**Histamine**

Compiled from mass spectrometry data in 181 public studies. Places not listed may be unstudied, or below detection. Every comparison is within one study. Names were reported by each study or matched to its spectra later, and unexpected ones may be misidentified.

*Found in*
  blood serum (Mus musculus) — 10 studies
  blood plasma (Mus musculus) — 10 studies
  liver (Mus musculus) — 9 studies
  feces (Homo sapiens) — 8 studies
  cecal contents (Mus musculus) — 8 studies
  blood serum (Homo sapiens) — 7 studies
  urine (Homo sapiens) — 6 studies
  feces (Mus musculus) — 6 studies
  heart (Mus musculus) — 6 studies
  gastrocnemius muscle (Mus musculus) — 5 studies
  blood plasma (Homo sapiens) — 4 studies
  feces (microbial community with Homo sapiens) — 4 studies
  skeletal muscle (Bos taurus) — 3 studies
  left ventricle (Homo sapiens) — 3 studies
  blood serum (Rattus norvegicus) — 3 studies
  liver (Rattus norvegicus) — 3 studies
  liver (Homo sapiens) — 2 studies
  saliva (Homo sapiens) — 2 studies
  right ventricle (Homo sapiens) — 2 studies
  brain (Mus musculus) — 2 studies
  cecum (Mus musculus) — 2 studies
  cerebral cortex (Mus musculus) — 2 studies
  right ventricle (Rattus norvegicus) — 2 studies
  blood plasma (Rattus norvegicus) — 2 studies
  lung (Rattus norvegicus) — 2 studies
  feces (microbial community with Mus musculus) — 2 studies
  eggs (Aedes albopictus) — 1 study
  whole animal (Aphaenogaster picea) — 1 study
  cultured cells (Bacteroides fragilis) — 1 study
  cultured cells (Bacteroides thetaiotaomicron) — 1 study
  blood serum (Bos taurus) — 1 study
  cultured cells (Candida albicans) — 1 study
  duodenum (Canis lupus familiaris) — 1 study
  ileum (Canis lupus familiaris) — 1 study
  colon (Canis lupus familiaris) — 1 study
  rectum (Canis lupus familiaris) — 1 study
  feces (Canis lupus familiaris) — 1 study
  several tissues (Citrus trifoliata) — 1 study
  plant tissue (Clematis chinensis) — 1 study
  plant tissue (Cucurbita moschata) — 1 study
  larva (Danio rerio) — 1 study
  whole body (Drosophila melanogaster) — 1 study
  head (Drosophila melanogaster) — 1 study
  whole body (Drosophila pseudoobscura) — 1 study
  whole body (Drosophila sechellia) — 1 study
  whole body (Drosophila simulans) — 1 study
  cultured cells (Eggerthella lenta) — 1 study
  cultured cells (Fusobacterium nucleatum) — 1 study
  latex (Hevea brasiliensis) — 1 study
  infant stool (Homo sapiens) — 1 study
  A549 cells (Homo sapiens with Rickettsia parkeri) — 1 study
  tibia (Homo sapiens) — 1 study
  peripheral blood myeloid cells (Homo sapiens) — 1 study
  tumor-infiltrating myeloid cells (Homo sapiens) — 1 study
  pancreas (Homo sapiens) — 1 study
  scalp (Homo sapiens) — 1 study
  AML cell lines (Homo sapiens) — 1 study
  prostate (Homo sapiens) — 1 study
  muscle (Homo sapiens) — 1 study
  foreskin (Homo sapiens) — 1 study
  fibroblasts (Homo sapiens) — 1 study
  cerebrospinal fluid (Homo sapiens) — 1 study
  jejunum lumen (Homo sapiens) — 1 study
  melanoma xenograft tumor (Homo sapiens with Mus musculus) — 1 study
  HOG cells (Homo sapiens) — 1 study
  blood (Homo sapiens) — 1 study
  neutrophils (Homo sapiens) — 1 study
  thyroid (Homo sapiens) — 1 study
  peripheral blood mononuclear cells (Homo sapiens) — 1 study
  tumor-associated myeloid cells (Homo sapiens) — 1 study
  esophagus (Homo sapiens) — 1 study
  T cells (Homo sapiens) — 1 study
  vitreous humor (Homo sapiens) — 1 study
  IMR-90 cells (Homo sapiens) — 1 study
  right atrium (Homo sapiens) — 1 study
  plant tissue (Lycium chinense) — 1 study
  silage (Medicago sativa) — 1 study
  pupa (Megachile rotundata) — 1 study
  duodenum content (Mus musculus) — 1 study
  small intestinal content (Mus musculus) — 1 study
  esophagus (Mus musculus) — 1 study
  bone marrow (Mus musculus) — 1 study
  feces (Mus musculus with Bacteroides acidifaciens) — 1 study
  feces (Mus musculus with Clostridia) — 1 study
  feces (Mus musculus with Escherichia coli) — 1 study
  cecal contents (Mus musculus with Clostridioides difficile) — 1 study
  cecal contents (Mus musculus with Bacteroides thetaiotaomicron) — 1 study
  cecal contents (Mus musculus with Clostridium sporogenes) — 1 study
  cecal contents (Mus musculus with Citrobacter portucalensis) — 1 study
  feces (Mus musculus with Bacteroides thetaiotaomicron with Collinsella aerofaciens with Eubacterium rectale with Parabacteroides distasonis with Edwardsiella tarda with Clostridium sporogenes) — 1 study
  feces (Mus musculus with Bacteroides thetaiotaomicron) — 1 study
  feces (Mus musculus with Clostridium sporogenes) — 1 study
  feces (Mus musculus with Anaerostipes sp.) — 1 study
  feces (Mus musculus with Citrobacter portucalensis) — 1 study
  blood serum (Mus musculus with Bacteroides thetaiotaomicron with Collinsella aerofaciens with Eubacterium rectale with Parabacteroides distasonis with Edwardsiella tarda) — 1 study
  blood serum (Mus musculus with Bacteroides thetaiotaomicron with Collinsella aerofaciens with Eubacterium rectale with Parabacteroides distasonis with Edwardsiella tarda with Clostridium sporogenes) — 1 study
  blood serum (Mus musculus with Bacteroides thetaiotaomicron) — 1 study
  blood serum (Mus musculus with Clostridium sporogenes) — 1 study
  blood serum (Mus musculus with Anaerostipes sp.) — 1 study
  blood serum (Mus musculus with Citrobacter portucalensis) — 1 study
  urine (Mus musculus with Bacteroides thetaiotaomicron) — 1 study
  urine (Mus musculus with Clostridium sporogenes) — 1 study
  urine (Mus musculus with Citrobacter portucalensis) — 1 study
  blood plasma (Mus musculus with Plasmodium chabaudi) — 1 study
  brown adipose tissue (Mus musculus) — 1 study
  cecum (Mus musculus with Escherichia coli) — 1 study
  tumor-infiltrating neutrophils (Mus musculus) — 1 study
  cecum (Mus musculus with microbial community) — 1 study
  heart ventricle (Mus musculus) — 1 study
  skeletal muscle (Mus musculus) — 1 study
  subcutaneous adipose tissue (Mus musculus) — 1 study
  lung (Mus musculus) — 1 study
  lung airways (Mus musculus) — 1 study
  kidney (Mus musculus) — 1 study
  tumor-associated myeloid cells (Mus musculus) — 1 study
  cecal contents (Mus musculus with Eggerthella lenta) — 1 study
  large intestine contents (Mus musculus) — 1 study
  large intestine contents (Mus musculus with Eggerthella lenta) — 1 study
  small intestine contents (Mus musculus) — 1 study
  small intestine contents (Mus musculus with Eggerthella lenta) — 1 study
  small intestine (Mus musculus) — 1 study
  colon mucosa (Mus musculus) — 1 study
  microglia (Mus musculus) — 1 study
  stomach contents (Mus musculus) — 1 study
  distal small intestine contents (Mus musculus) — 1 study
  colon contents (Mus musculus) — 1 study
  colon (Mus musculus) — 1 study
  extensor digitorum longus muscle (Mus musculus) — 1 study
  soleus muscle (Mus musculus) — 1 study
  CD4+ T cells (Mus musculus) — 1 study
  portal vein plasma (Mus musculus) — 1 study
  T cells (Mus musculus) — 1 study
  blood serum (Oncorhynchus mykiss) — 1 study
  rumen fluid (Ovis aries) — 1 study
  amniotic fluid (Rattus norvegicus) — 1 study
  cecum (Rattus norvegicus) — 1 study
  hippocampus (Rattus norvegicus) — 1 study
  cortex (Rattus norvegicus) — 1 study
  hypothalamus (Rattus norvegicus) — 1 study
  gastrocnemius muscle (Rattus norvegicus) — 1 study
  skeletal muscle (vastus lateralis) (Rattus norvegicus) — 1 study
  heart (Rattus norvegicus) — 1 study
  kidney (Rattus norvegicus) — 1 study
  adrenal gland (Rattus norvegicus) — 1 study
  colon (Rattus norvegicus) — 1 study
  spleen (Rattus norvegicus) — 1 study
  ovary (Rattus norvegicus) — 1 study
  small intestine (Rattus norvegicus) — 1 study
  brown adipose tissue (Rattus norvegicus) — 1 study
  white adipose tissue (Rattus norvegicus) — 1 study
  vena cava (Rattus norvegicus) — 1 study
  edible part (Solanum lycopersicum) — 1 study
  edible part (Spinacia oleracea) — 1 study
  jejunum (Sus scrofa) — 1 study
  bradyzoite tissue cysts (Toxoplasma gondii) — 1 study
  tachyzoites (Toxoplasma gondii) — 1 study
  tadpole (Xenopus tropicalis) — 1 study
  whole tadpole (Xenopus tropicalis) — 1 study
  leaf (Zea mays) — 1 study
  gut (microbial community with Mus musculus) — 1 study
  small intestine contents (microbial community with Mus musculus) — 1 study
  cecal contents (microbial community with Mus musculus) — 1 study
  vinegar (microbial community) — 1 study
  feces (microbial community with Felis chaus) — 1 study
  feces (microbial community with Panthera tigris) — 1 study
  feces (microbial community with Ursus thibetanus) — 1 study
  dental plaque (microbial community with Homo sapiens) — 1 study
  small intestine lumen (microbial community with Homo sapiens) — 1 study
  stool (microbial community with Homo sapiens) — 1 study

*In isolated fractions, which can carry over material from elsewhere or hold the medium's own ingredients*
  cultured cells, culture medium (Eggerthella lenta) — 1 study
  HT-29 cells, culture medium (Homo sapiens) — 1 study
  Caco-2 cells, culture medium (Homo sapiens) — 1 study
  HEC-1-A cells, culture medium (Streptococcus pyogenes with Homo sapiens) — 1 study
  cultured cells, culture medium (Veillonella parvula) — 1 study
  reactor water, culture medium (microbial community) — 1 study

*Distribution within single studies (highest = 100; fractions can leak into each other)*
  Mus musculus: hypothalamus 100, basal ganglia 77, thalamus 37, midbrain 34, down to cerebellum 8

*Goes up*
  aged vs young [blood plasma of C57BL/6 mice]: 2-fold (n=5)
  DSS colitis (1.5% DSS for 5 days) vs control [cecal contents of C57BL/6 mice]: 4-fold (n=5)
  five-member bacterial community vs germ-free [cecal contents of adult male Swiss Webster mice]: 3.3-fold (n=9)
  six-member bacterial community vs germ-free [cecal contents of adult male Swiss Webster mice]: 3.6-fold (n=9)
  conventional microbiota vs germ-free [cecal contents of adult male Swiss Webster mice]: 15-fold (n=3)
  Clostridium sporogenes mono-colonization vs germ-free [cecal contents of adult male Swiss Webster mice]: 6.3-fold (n=4)
  Anaerostipes sp. mono-colonization vs germ-free [cecal contents of adult male Swiss Webster mice]: 2.2-fold (n=8)
  129S1 vs C57BL/6J [cecal contents of male 129S1 mice fed a high-fat diet vs cecal contents of male C57BL/6J mice fed a high-fat diet]: 3.2-fold (n=6)
  fiber-rich vs fiber-free diet, both germ-free [cecal contents of germ-free BALB/c mice]: 2.6-fold (n=4)
  fiber-rich vs fiber-free diet, both colonized with 14SM [cecal contents of BALB/c mice colonized with a 14-member synthetic human gut microbiota]: 9.6-fold (n=4)
  Citrobacter rodentium infection vs untreated, in wild-type mice [colon tissue of adult wild-type C57BL/6 mice]: quantified only in WT C. rodentium (n=5)
  DSS colitis vs untreated, in wild-type mice [colon tissue of adult wild-type C57BL/6 mice]: quantified only in WT DSS (n=5)
  Acod1 knockout vs wild type, untreated [colon tissue of adult Acod1-/- C57BL/6 mice vs colon tissue of adult wild-type C57BL/6 mice]: quantified only in Acod1 KO control (n=5)
  48 h vs 6 h of growth in CHG-R medium [anaerobic liquid cultures of Eggerthella lenta (cells and medium)]: 1.5-fold (n=3)
  48 h vs 6 h of growth in Mega medium [anaerobic liquid cultures of Fusobacterium nucleatum (cells and medium)]: 1.6-fold (n=3)
  six-member bacterial community vs germ-free [feces of adult male Swiss Webster mice]: 4.3-fold (n=3)
  conventional microbiota vs germ-free [feces of adult male Swiss Webster mice]: 24-fold (n=3)
  Clostridium sporogenes mono-colonization vs germ-free [feces of adult male Swiss Webster mice]: 8.6-fold (n=4)
  acute 5% CCl4 (single dose) vs olive oil control [feces of mice]: 1.5-fold (n=6)
  age 24 months vs birth [feces of infants and young children]: 10-fold (n=40)
  Altered Schaedler flora colonization vs germ-free [feces of adult male C57BL/6 mice]: 1.8-fold (n=6)
  specific pathogen free microbiota vs germ-free [feces of adult male C57BL/6 mice]: 6.7-fold (n=6)
  5 days low serum vs standard culture, patient fibroblasts [cultured human fibroblasts from patients]: 2.1-fold (n=7)
  5 days low serum vs standard culture, control fibroblasts [cultured human fibroblasts from patients]: 1.9-fold (n=7)
  aged (28 months) vs young (8 weeks) [gastrocnemius muscle of male C57BL/6J mice]: 2.6-fold (n=5)
  FoxO1 transgenic vs wild type [gastrocnemius muscle of 11-week-old male C57BL/6J mice]: 1.7-fold (n=4)
  CHCHD10 S59L/+ knock-in vs wild type [heart of symptomatic mice]: 2.7-fold (n=12)
  day 1 vs day 7 after birth [liver of C57BL/6 mice]: 39-fold (n=3)
  chronic 1% CCl4 vs olive oil control [liver of mice]: 2.2-fold (n=6)
  chronic 5% CCl4 vs olive oil control [liver of mice]: 4-fold (n=6)
  chronic 10% CCl4 vs olive oil control [liver of mice]: 4-fold (n=6)
  acute 1% CCl4 vs olive oil control [liver of mice]: 2.7-fold (n=6)
  acute 5% CCl4 vs olive oil control [liver of mice]: 4.3-fold (n=6)
  4T1 breast cancer (14 days) vs sham, in Nnmt knockout [liver of adult female BALB/c mice]: 6.8-fold (n=5)
  melanized pupae vs red-eye pupae [whole pupae of the alfalfa leafcutting bee Megachile rotundata]: 2.3-fold (n=20)
  once-daily prednisone vs vehicle [quadriceps muscle of 6-month-old male DBA/2J-mdx mice]: 1.6-fold (n=3)
  once-weekly prednisone vs vehicle [quadriceps muscle of 6-month-old male DBA/2J-mdx mice]: 1.7-fold (n=3)
  SC144 vs vehicle, both in monocrotaline rats [right ventricular free wall of adult male rats]: 2-fold (n=10)
  E8I-Cre ATF4 transgene expression vs no-Cre control [CD3/CD28-activated OT-1 T cells from mouse splenocytes]: 1.6-fold (n=4)
  radiation plus nanoparticle therapy vs radiation alone [Gr1-positive tumor-associated myeloid cells isolated by magnetic beads from brain tumors of glioma-bearing mice]: 4.3-fold (n=3)

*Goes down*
  BST204 100 mg/kg plus 5-FU vs 5-FU alone, in tumor-bearing mice [blood plasma of BALB/c mice]: 2.2-fold (n=6)
  BST204 200 mg/kg plus 5-FU vs 5-FU alone, in tumor-bearing mice [blood plasma of BALB/c mice]: 1.6-fold (n=6)
  Plasmodium chabaudi infection vs uninfected [plasma of female NZO/HILtJ mice]: 1.7-fold (n=10)
  fluoxetine vs saline in group-housed rats [serum of adult male Wistar rats]: 2.3-fold (n=8)
  high-fat diet (placebo water) vs chow diet [cecal contents of 129S1/SvImJ mice]: 15-fold (n=4)
  high-fat diet (placebo water) vs chow diet [cecal contents of 129S6/SvEvTac mice]: 67-fold (n=4)
  high-fat diet (placebo water) vs chow diet [cecal contents of C57BL/6J mice]: 140-fold (n=3)
  metronidazole vs placebo, both on high-fat diet [cecal contents of 129S1/SvImJ mice]: 2.9-fold (n=4); this study has 2 more such comparisons
  30 h after C. difficile challenge vs before challenge [cecal content of cefoperazone-treated adult C57BL/6 mice]: 2.9-fold (n=7)
  Citrobacter rodentium infection vs untreated, in Acod1-/- mice [colon tissue of adult Acod1-/- C57BL/6 mice]: quantified only in Acod1 KO control (n=5)
  Acod1 knockout vs wild type, both infected with Citrobacter rodentium [colon tissue of adult Acod1-/- C57BL/6 mice vs colon tissue of adult wild-type C57BL/6 mice]: quantified only in WT C. rodentium (n=5)
  48 h vs 6 h of growth in Mega-R medium [anaerobic liquid cultures of Eggerthella lenta (cells and medium)]: 3-fold (n=3)
  Bacteroides acidifaciens colonization vs germ-free [feces of germ-free C57BL/6 mice]: 8.3-fold (n=4)
  exclusive enteral nutrition diet vs omnivore diet [stool of healthy adult volunteers]: 2.6-fold (n=10)
  week 2 vs week 1 after diagnosis [stool of people with primary Clostridioides difficile infection]: 3.7-fold (n=46)
  week 4 vs week 1 after diagnosis [stool of people with primary Clostridioides difficile infection]: 3.3-fold (n=36)
  medium chain triglyceride diet vs placebo diet, both for 3 months [feces of dogs with drug-resistant idiopathic epilepsy]: 3-fold (n=16)
  day 14 vs day 7 after birth [liver of C57BL/6 mice]: 7.6-fold (n=5)
  day 21 vs day 7 after birth [liver of C57BL/6 mice]: 6.5-fold (n=5)
  intermittent fasting vs ad libitum feeding, in wild-type mice [liver of adult mice]: 10-fold (n=4)
  monocrotaline with vehicle vs control [right ventricular free wall of adult male rats]: 1.9-fold (n=10)

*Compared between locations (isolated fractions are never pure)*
  cerebellum vs cerebral cortex, both 16 weeks old [Mus musculus]: 4.6-fold lower (n=16)
  cerebellum vs cerebral cortex [brain regions of 92-week-old wild-type C57BL/6N mice]: 2.2-fold lower (n=16)
  portal vein vs cardiac plasma, 129S6 mice [Mus musculus]: 2.4-fold higher (n=6)